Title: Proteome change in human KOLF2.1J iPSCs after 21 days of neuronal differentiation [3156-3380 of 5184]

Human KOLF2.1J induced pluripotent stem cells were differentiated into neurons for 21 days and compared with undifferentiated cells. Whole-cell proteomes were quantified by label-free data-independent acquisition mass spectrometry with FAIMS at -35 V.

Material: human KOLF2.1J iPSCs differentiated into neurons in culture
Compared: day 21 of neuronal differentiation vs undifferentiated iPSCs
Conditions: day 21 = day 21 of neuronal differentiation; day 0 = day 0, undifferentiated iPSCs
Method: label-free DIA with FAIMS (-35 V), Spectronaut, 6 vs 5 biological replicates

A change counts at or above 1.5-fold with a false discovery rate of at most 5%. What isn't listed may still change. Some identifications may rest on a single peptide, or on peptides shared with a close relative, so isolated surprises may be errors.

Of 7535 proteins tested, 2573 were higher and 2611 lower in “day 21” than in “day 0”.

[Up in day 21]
CA4: 2.8-fold
ZNF608: 2.8-fold
NDN: 2.8-fold
TUBB4B: 2.8-fold
GHITM: 2.7-fold
SH3GL3: 2.7-fold
ATP5F1A: 2.7-fold
H7C0C1 – ATP synthase peripheral stalk subunit OSCP, mitochondrial: 2.7-fold
PITPNA: 2.7-fold
PLSCR3: 2.7-fold
CORO2A: 2.7-fold
TACC2: 2.7-fold
KSR1: 2.7-fold
PPM1A: 2.7-fold
MPRIP: 2.7-fold
SLC25A25: 2.7-fold
ANKFY1: 2.7-fold
HARS2: 2.7-fold
GRIPAP1: 2.7-fold
ETFDH: 2.7-fold
ERO1A: 2.7-fold
GET1-SH3BGR: 2.7-fold
MAP2K4: 2.7-fold
RUNX1T1: 2.7-fold
PDLIM3: 2.7-fold
ALDH4A1: 2.7-fold
ARB2A: 2.7-fold
SEC22B: 2.7-fold
AP2M1: 2.7-fold
TIPRL: 2.7-fold
SLC12A2: 2.7-fold
EHD1: 2.7-fold
DOCK5: 2.7-fold
TMEM219: 2.7-fold
DCTN2: 2.7-fold
TMEM200A: 2.7-fold
DGKA: 2.7-fold
H6PD: 2.7-fold
DYNC1LI1: 2.7-fold
YIPF5: 2.7-fold
HIPK2: 2.7-fold
HINT2: 2.7-fold
WNK2: 2.7-fold
MINDY1: 2.7-fold
ZNF490: 2.7-fold
RAB12: 2.7-fold
MANEAL: 2.7-fold
CRABP2: 2.6-fold
GRB2: 2.6-fold
NDUFA12: 2.6-fold
RAPGEF1: 2.6-fold
TPRG1L: 2.6-fold
QPRT: 2.6-fold
PLCB4: 2.6-fold
PIP5K1C: 2.6-fold
PHF1: 2.6-fold
NDUFS6: 2.6-fold
FRK: 2.6-fold
ATP5MG: 2.6-fold
CBFA2T2: 2.6-fold
TPGS1: 2.6-fold
PCDHA12: 2.6-fold
FAM83H: 2.6-fold
NDUFV1: 2.6-fold
VAMP4: 2.6-fold
LRRC49: 2.6-fold
THNSL1: 2.6-fold
RGS3: 2.6-fold
SELENBP1: 2.6-fold
DCUN1D3: 2.6-fold
SIPA1: 2.6-fold
LRRC20: 2.6-fold
TBC1D9B: 2.6-fold
ACVR2A: 2.6-fold
ENTPD6: 2.6-fold
KLHL3: 2.6-fold
RALA: 2.6-fold
FMNL2: 2.6-fold
JAKMIP2: 2.6-fold
SUCLG1: 2.6-fold
CRYZL1: 2.6-fold
TECPR2: 2.6-fold
HSD17B11: 2.6-fold
SH3KBP1: 2.6-fold
CAMSAP3: 2.6-fold
FLOT1: 2.6-fold
FGD4: 2.6-fold
IPO13: 2.6-fold
NDUFS5: 2.6-fold
EPS8L1: 2.6-fold
POLG2: 2.6-fold
LRSAM1: 2.6-fold
ABHD13: 2.6-fold
NCKAP1: 2.5-fold
CYB5B: 2.5-fold
ULBP3: 2.5-fold
TSPAN3: 2.5-fold
SESN2: 2.5-fold
NR2C2: 2.5-fold
KDM4B: 2.5-fold
GNA13: 2.5-fold
CLASP1: 2.5-fold
SLC25A3: 2.5-fold
VPS8: 2.5-fold
WNT5B: 2.5-fold
OXR1: 2.5-fold
INPP5A: 2.5-fold
IFFO2: 2.5-fold
NADK2: 2.5-fold
GCC1: 2.5-fold
MAP7D1: 2.5-fold
CRTC1: 2.5-fold

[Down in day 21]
AFG2B: 2.4-fold
SEMA3A: 2.4-fold
KEAP1: 2.4-fold
DDX49: 2.4-fold
BID: 2.4-fold
YES1: 2.4-fold
RPL6: 2.4-fold
GALNT1: 2.4-fold
RANBP10: 2.4-fold
EPB41L4B: 2.4-fold
GPX7: 2.4-fold
CCDC9: 2.4-fold
PRKD2: 2.4-fold
RPS2: 2.4-fold
PPP4R3A: 2.4-fold
RPL11: 2.4-fold
CUTC: 2.4-fold
WDCP: 2.4-fold
ZFC3H1: 2.4-fold
MAGED1: 2.4-fold
ZC3H4: 2.4-fold
LIMS1: 2.4-fold
NFKB2: 2.4-fold
LEO1: 2.4-fold
LYST: 2.4-fold
DUS3L: 2.4-fold
HMBS: 2.4-fold
HNRNPAB: 2.4-fold
SF3B2: 2.4-fold
PISD: 2.4-fold
SSB: 2.4-fold
GTF2H4: 2.4-fold
PARD6B: 2.4-fold
DDX46: 2.4-fold
TRIP4: 2.4-fold
ITCH: 2.4-fold
REXO2: 2.4-fold
NELFA: 2.4-fold
NUP133: 2.4-fold
INTS6: 2.3-fold
DHX8: 2.3-fold
ANAPC1: 2.3-fold
TUBGCP5: 2.3-fold
RPS25: 2.3-fold
RRP1: 2.3-fold
HPS6: 2.3-fold
MMTAG2: 2.3-fold
FNBP4: 2.3-fold
BOD1L1: 2.3-fold
MAU2: 2.3-fold
DEK: 2.3-fold
CTU1: 2.3-fold
KCNN2: 2.3-fold
TFRC: 2.3-fold
NAA15: 2.3-fold
DCP1B: 2.3-fold
HSF1: 2.3-fold
AMER1: 2.3-fold
PLEKHF1: 2.3-fold
EIF3L: 2.3-fold
ASCC2: 2.3-fold
GPN3: 2.3-fold
SMC3: 2.3-fold
CDK5RAP3: 2.3-fold
NUP35: 2.3-fold
MTMR8: 2.3-fold
EXOSC6: 2.3-fold
YRDC: 2.3-fold
CTR9: 2.3-fold
OTUD4: 2.3-fold
ADI1: 2.3-fold
XPO5: 2.3-fold
URI1: 2.3-fold
CCDC88C: 2.3-fold
RPS7: 2.3-fold
SRRT: 2.3-fold
PABPC1: 2.3-fold
TADA2A: 2.3-fold
NACA: 2.3-fold
LARP4B: 2.3-fold
RSRC2: 2.3-fold
DNAJB12: 2.3-fold
CD46: 2.3-fold
NAT2: 2.3-fold
INTS15: 2.3-fold
CAPRIN1: 2.3-fold
SCLY: 2.3-fold
N4BP2: 2.3-fold
CDK9: 2.3-fold
MED24: 2.3-fold
ZMIZ1: 2.3-fold
CCDC134: 2.3-fold
COIL: 2.3-fold
CNNM3: 2.3-fold
FADS2: 2.3-fold
ECHDC1: 2.3-fold
TBC1D4: 2.3-fold
MIDEAS: 2.3-fold
CRIM1: 2.3-fold
SLC49A4: 2.3-fold
USP16: 2.3-fold
TTC39C: 2.3-fold
ZNF787: 2.3-fold
PTPN12: 2.3-fold
MAK16: 2.3-fold
EIF4A1: 2.3-fold
RPAP1: 2.3-fold
RPS27L: 2.3-fold
DEGS1: 2.3-fold
FBL: 2.3-fold
CPSF1: 2.3-fold
MYH1: 2.3-fold
PARP2: 2.3-fold